## FTN_0089 – Allophanate hydrolase subunit 2, Francisella tularensis

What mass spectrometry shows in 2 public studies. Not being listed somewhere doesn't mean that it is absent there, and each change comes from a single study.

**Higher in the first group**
  ldcF deletion vs wild type, in Francisella novicida U112 (CIP56.12) bacterial cultures grown in MMH medium to late logarithmic phase: 1.6-fold (n=5)
  lpxD1 null mutant vs wild type, both at 18 °C, in membrane-enriched fraction of Francisella tularensis subsp. novicida U112 cultures: 3.4-fold (n=3)
  lpxD1 null mutant vs wild type, both at 21 °C, in membrane-enriched fraction of Francisella tularensis subsp. novicida U112 cultures: 3.1-fold (n=3)